**Sus scrofa pyruvate dehydrogenase E1 component subunit alpha, somatic form, mitochondrial (XP_003360292.2)**

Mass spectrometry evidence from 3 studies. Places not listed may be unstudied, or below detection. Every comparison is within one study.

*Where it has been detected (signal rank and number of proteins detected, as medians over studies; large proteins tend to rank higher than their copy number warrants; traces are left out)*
- heart [#96 of 1300 (2 studies, 95 to 98)]
- skeletal muscle (thigh) [#190 of 1700 (1 study)]
- skeletal muscle [#220 of 1800 (2 studies, 170 to 270)]
- skeletal muscle (upper arm) [#210 of 1600 (1 study)]
- biceps femoris muscle [#200 of 910 (1 study)]
- triceps brachii muscle [#220 of 950 (1 study)]
- muscle satellite cells [#890 of 2700 (1 study)]

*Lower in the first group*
- skeletal muscle of domestic pigs; DMD exon 52 deletion vs wild type, younger than 1 week: 1.8x (n=4)